Macaca mulatta GSS, Glutathione synthetase [F7EMC7]

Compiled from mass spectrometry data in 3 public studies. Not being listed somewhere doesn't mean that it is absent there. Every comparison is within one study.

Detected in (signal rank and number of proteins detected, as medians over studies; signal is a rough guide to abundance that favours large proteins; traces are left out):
kidney; #320 of 5900 (1 study)
seminal plasma; #360 of 1600 (1 study)
fallopian tube; #1000 of 6400 (1 study)
aortic arch; #910 of 4800 (1 study)
ovary; #890 of 4400 (1 study)
duodenum; #1100 of 5900 (1 study)
stomach; #1300 of 6600 (1 study)
heart; #910 of 3300 (1 study)
hippocampus; #1200 of 5800 (1 study)
skin of back; #1200 of 5300 (1 study)
cecum; #1300 of 6500 (1 study)
pituitary gland; #1400 of 7200 (1 study)
femoral vein; #960 of 3300 (1 study)
ileocecum; #1200 of 5300 (1 study)
hypothalamus; #1400 of 6100 (1 study)
pancreas; #1300 of 5300 (1 study)
uterus; #1300 of 4800 (1 study)
liver; #1300 of 4900 (1 study)
femoral artery; #1100 of 3500 (1 study)
carotid artery; #1300 of 4500 (1 study)
supramarginal gyrus; #1600 of 6200 (1 study)
frontal pole; #1600 of 6000 (1 study)
lung; #1600 of 6200 (1 study)
adrenal gland; #1800 of 7100 (1 study)
thyroid gland; #1600 of 5000 (1 study)
spleen; #1900 of 6400 (1 study)
thymus; #2000 of 6800 (1 study)
superior temporal gyrus; #1900 of 6000 (1 study)
skeletal muscle; #1200 of 2000 (1 study)
facial skin; #1700 of 3400 (1 study)

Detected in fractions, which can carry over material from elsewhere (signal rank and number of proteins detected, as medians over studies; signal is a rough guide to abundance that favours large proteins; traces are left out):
lens nucleus, water-soluble fraction; #29 of 180 (1 study)
lens nucleus, water-insoluble fraction; #71 of 270 (1 study)

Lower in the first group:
lens nucleus of female rhesus macaques | water-insoluble vs water-soluble fraction, young | 3.2-fold (n=4)
lens nucleus of female rhesus macaques | water-insoluble vs water-soluble fraction, old | 2-fold (n=4)